== Sus scrofa DNA helicase (MCM6) [M3TYJ4] ==

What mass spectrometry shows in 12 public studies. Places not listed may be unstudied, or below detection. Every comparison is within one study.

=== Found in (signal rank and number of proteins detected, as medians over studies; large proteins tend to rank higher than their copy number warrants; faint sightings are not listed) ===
* IPEC-J2 cells  rank 400 of 2000 (1 study)
* pancreas  rank 700 of 6000 (1 study)
* granulosa cells  rank 530 of 3100 (1 study)
* IPEC-J2 cells (Sus scrofa with Salmonella enterica)  rank 450 of 2100 (1 study)
* anterior pituitary cells  rank 810 of 6400 (1 study)
* ileum  rank 910 of 3300 (1 study)
* pancreatic ductal organoids  rank 1800 of 8300 (1 study)
* breast  rank 900 of 2200 (1 study)
* airway leukocytes  rank 1000 of 2400 (1 study)
* liver  rank 1800 of 5600 (1 study)
* oocytes  rank 1200 of 1700 (1 study)
* endometrium  rank 2100 of 5100 (1 study)
* distal colon  rank 1800 of 3200 (1 study)
* cecum  rank 1900 of 3500 (1 study)
* proximal colon  rank 2000 of 3500 (1 study)
* jejunum  rank 2000 of 3500 (1 study)
* lung  rank 3600 of 6100 (1 study)